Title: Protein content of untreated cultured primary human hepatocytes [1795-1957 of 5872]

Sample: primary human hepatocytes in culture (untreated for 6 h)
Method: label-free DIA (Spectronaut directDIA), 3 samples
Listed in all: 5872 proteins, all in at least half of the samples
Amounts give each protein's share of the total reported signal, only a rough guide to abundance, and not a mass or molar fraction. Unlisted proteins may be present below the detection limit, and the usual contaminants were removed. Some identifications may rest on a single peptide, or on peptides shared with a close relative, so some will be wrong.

rank	gene	name	amount (ppm)
1795	CIRBP	Cold-inducible RNA-binding protein	41
1796	SLC25A22	Mitochondrial glutamate carrier 1	41
1797	SF3A1	Splicing factor 3A subunit 1	41
1798	CYRIB	CYFIP-related Rac1 interactor B	41
1799	RAP2B	Ras-related protein Rap-2b	41
1800	RDH14	Retinol dehydrogenase 14	41
1801	DCTN3	Dynactin subunit 3	41
1802	SHPK	Sedoheptulokinase	41
1803	SEC23IP	SEC23-interacting protein	40
1804	RALY	RNA-binding protein Raly	40
1805	CNOT3	CCR4-NOT transcription complex subunit 3	40
1806	EIF4G2	Eukaryotic translation initiation factor 4 gamma 2	40
1807	MBNL2	Muscleblind-like protein 2	40
1808	H1-2	Histone H1.2	40
1809	BCLAF1	Bcl-2-associated transcription factor 1	40
1810	EIF2B5	Translation initiation factor eIF2B subunit epsilon	40
1811	MAN1A1	Mannosyl-oligosaccharide 1,2-alpha-mannosidase IA	40
1812	TSFM	Elongation factor Ts, mitochondrial	40
1813	BBOX1	Gamma-butyrobetaine dioxygenase	40
1814	PITRM1	Presequence protease, mitochondrial	40
1815	ZNF207	BUB3-interacting and GLEBS motif-containing protein ZNF207	40
1816	PPT1	Palmitoyl-protein thioesterase 1	40
1817	APOD	Apolipoprotein D	40
1818	UCHL3	Ubiquitin carboxyl-terminal hydrolase isozyme L3	40
1819	EIF2A	Eukaryotic translation initiation factor 2A	40
1820	APOA1	Apolipoprotein A-I	40
1821	RAB8A	Ras-related protein Rab-8A	40
1822	TOR1AIP1	Torsin-1A-interacting protein 1	40
1823	ARFGAP2	ADP-ribosylation factor GTPase-activating protein 2	40
1824	GNA11	Guanine nucleotide-binding protein subunit alpha-11	40
1825	ARL6IP1	ADP-ribosylation factor-like protein 6-interacting protein 1	40
1826	WARS1	Tryptophan--tRNA ligase, cytoplasmic	40
1827	CELF1	CUGBP Elav-like family member 1	40
1828	MT-ND1	NADH-ubiquinone oxidoreductase chain 1	39
1829	CPVL	Probable serine carboxypeptidase CPVL	39
1830	MYO18A	Unconventional myosin-XVIIIa	39
1831	MAVS	Mitochondrial antiviral-signaling protein	39
1832	GMPR2	GMP reductase 2	39
1833	PSMF1	Proteasome inhibitor PI31 subunit	39
1834	SH3BGRL2	SH3 domain-binding glutamic acid-rich-like protein 2	39
1835	CTBP1	C-terminal-binding protein 1	39
1836	MACF1	Microtubule-actin cross-linking factor 1, isoforms 1/2/3/4/5	39
1837	PLS1	Plastin-1	39
1838	GBA3	Cytosolic beta-glucosidase	39
1839	VPS29	Vacuolar protein sorting-associated protein 29	39
1840	HMOX2	Heme oxygenase 2	39
1841	SNRPD1	Small nuclear ribonucleoprotein Sm D1	39
1842	YARS2	Tyrosine--tRNA ligase, mitochondrial	39
1843	LSM6	U6 snRNA-associated Sm-like protein LSm6	39
1844	RAB5B	Ras-related protein Rab-5B	38
1845	DARS2	Aspartate--tRNA ligase, mitochondrial	38
1846	MRPS27	Small ribosomal subunit protein mS27	38
1847	ZRANB2	Zinc finger Ran-binding domain-containing protein 2	38
1848	HNRNPUL1	Heterogeneous nuclear ribonucleoprotein U-like protein 1	38
1849	CLPP	ATP-dependent Clp protease proteolytic subunit, mitochondrial	38
1850	RBM8A	RNA-binding protein 8A	38
1851	COPS4	COP9 signalosome complex subunit 4	38
1852	NAGLU	Alpha-N-acetylglucosaminidase	38
1853	PSMB9	Proteasome subunit beta type-9	38
1854	XPNPEP1	Xaa-Pro aminopeptidase 1	38
1855	FMC1	Protein FMC1 homolog	38
1856	HDHD2	Haloacid dehalogenase-like hydrolase domain-containing protein 2	38
1857	CCAR2	Cell cycle and apoptosis regulator protein 2	38
1858	RETREG3	Reticulophagy regulator 3	38
1859	LDHB	L-lactate dehydrogenase B chain	38
1860	UBE2V2	Ubiquitin-conjugating enzyme E2 variant 2	38
1861	CUTC	Copper homeostasis protein cutC homolog	38
1862	MAP4	Microtubule-associated protein 4	38
1863	DBNL	Drebrin-like protein	38
1864	CUL1	Cullin-1	38
1865	RBMX	RNA-binding motif protein, X chromosome	38
1866	PYM1	Partner of Y14 and mago	38
1867	MPI	Mannose-6-phosphate isomerase	38
1868	ZC3HAV1	Zinc finger CCCH-type antiviral protein 1	38
1869	TTC36	Tetratricopeptide repeat protein 36	38
1870	SCYL1	N-terminal kinase-like protein	38
1871	B4GALT1	Beta-1,4-galactosyltransferase 1	38
1872	OAT	Ornithine aminotransferase, mitochondrial	38
1873	HLA-A	HLA class I histocompatibility antigen, A alpha chain	38
1874	UBA5	Ubiquitin-like modifier-activating enzyme 5	37
1875	LMF2	Lipase maturation factor 2	37
1876	CD47	Leukocyte surface antigen CD47	37
1877	REXO2	Oligoribonuclease, mitochondrial	37
1878	OSGEP	tRNA N6-adenosine threonylcarbamoyltransferase	37
1879	NDUFAF2	NADH dehydrogenase [ubiquinone] 1 alpha subcomplex assembly factor 2	37
1880	DTX3L	E3 ubiquitin-protein ligase DTX3L	37
1881	OPA1	Dynamin-like GTPase OPA1, mitochondrial	37
1882	AMPD2	AMP deaminase 2	37
1883	BTF3	Transcription factor BTF3	37
1884	TMEM14C	Transmembrane protein 14C	37
1885	ITIH2	Inter-alpha-trypsin inhibitor heavy chain H2	37
1886	MAL2	Protein MAL2	37
1887	CA5A	Carbonic anhydrase 5A, mitochondrial	37
1888	LAD1	Ladinin-1	37
1889	PRPS1	Ribose-phosphate pyrophosphokinase 1	37
1890	EVA1A	Protein eva-1 homolog A	37
1891	CGN	Cingulin	37
1892	KIF1B	Kinesin-like protein KIF1B	37
1893	GCSH	Glycine cleavage system H protein, mitochondrial	37
1894	DBI	Acyl-CoA-binding protein	37
1895	SORBS3	Vinexin	37
1896	ZFPL1	Zinc finger protein-like 1	37
1897	DCPS	m7GpppX diphosphatase	37
1898	CD81	CD81 antigen	37
1899	ADI1	Acireductone dioxygenase	37
1900	ATP2A3	Sarcoplasmic/endoplasmic reticulum calcium ATPase 3	37
1901	C1S	Complement C1s subcomponent	37
1902	TXNRD1	Thioredoxin reductase 1, cytoplasmic	37
1903	EIF2B4	Translation initiation factor eIF2B subunit delta	37
1904	PRPF8	Pre-mRNA-processing-splicing factor 8	36
1905	TRHDE	Thyrotropin-releasing hormone-degrading ectoenzyme	36
1906	SPTBN2	Spectrin beta chain, non-erythrocytic 2	36
1907	SF3B6	Splicing factor 3B subunit 6	36
1908	IBA57	Iron-sulfur cluster assembly factor IBA57, mitochondrial	36
1909	PAK1	Serine/threonine-protein kinase PAK 1	36
1910	ADSL	Adenylosuccinate lyase	36
1911	ABCA6	ATP-binding cassette sub-family A member 6	36
1912	ABRACL	Costars family protein ABRACL	36
1913	NHERF2	Na(+)/H(+) exchange regulatory cofactor NHE-RF2	36
1914	NMES1	Normal mucosa of esophagus-specific gene 1 protein	36
1915	PALM3	Paralemmin-3	36
1916	TMEM167A	Protein kish-A	36
1917	PAFAH1B1	Platelet-activating factor acetylhydrolase IB subunit beta	36
1918	CIAO1	Probable cytosolic iron-sulfur protein assembly protein CIAO1	36
1919	UFSP2	Ufm1-specific protease 2	36
1920	CFHR3	Complement factor H-related protein 3	36
1921	CLPTM1	Putative lipid scramblase CLPTM1	36
1922	CTSS	Cathepsin S	36
1923	SNRNP200	U5 small nuclear ribonucleoprotein 200 kDa helicase	36
1924	NAA15	N-alpha-acetyltransferase 15, NatA auxiliary subunit	36
1925	VPS26B	Vacuolar protein sorting-associated protein 26B	36
1926	NRDC	Nardilysin	36
1927	CYP4F11	Cytochrome P450 4F11	36
1928	UBE4A	Ubiquitin conjugation factor E4 A	36
1929	FHIT	Bis(5'-adenosyl)-triphosphatase	36
1930	HRG	Histidine-rich glycoprotein	36
1931	NAGS	N-acetylglutamate synthase, mitochondrial	35
1932	IKBIP	Inhibitor of nuclear factor kappa-B kinase-interacting protein	35
1933	XPO1	Exportin-1	35
1934	AP3M1	AP-3 complex subunit mu-1	35
1935	ATL3	Atlastin-3	35
1936	RABGGTA	Geranylgeranyl transferase type-2 subunit alpha	35
1937	LSM7	U6 snRNA-associated Sm-like protein LSm7	35
1938	NSFL1C	NSFL1 cofactor p47	35
1939	TBL2	Transducin beta-like protein 2	35
1940	ANXA11	Annexin A11	35
1941	SEPHS1	Selenide, water dikinase 1	35
1942	GPX4	Phospholipid hydroperoxide glutathione peroxidase GPX4	35
1943	STAU1	Double-stranded RNA-binding protein Staufen homolog 1	35
1944	MYO1C	Unconventional myosin-Ic	35
1945	TJP1	Tight junction protein 1	35
1946	GMPS	GMP synthase [glutamine-hydrolyzing]	35
1947	TBRG4	FAST kinase domain-containing protein 4	35
1948	DNAJC19	Mitochondrial import inner membrane translocase subunit TIM14	35
1949	TMED1	Transmembrane emp24 domain-containing protein 1	35
1950	RBM47	RNA-binding protein 47	35
1951	LRPAP1	Alpha-2-macroglobulin receptor-associated protein	35
1952	EPS15L1	Epidermal growth factor receptor substrate 15-like 1	34
1953	SYNJ2BP	Synaptojanin-2-binding protein	34
1954	PLA2G12B	Group XIIB secretory phospholipase A2-like protein	34
1955	EML2	Echinoderm microtubule-associated protein-like 2	34
1956	XRN2	5'-3' exoribonuclease 2	34
1957	GRWD1	Glutamate-rich WD repeat-containing protein 1	34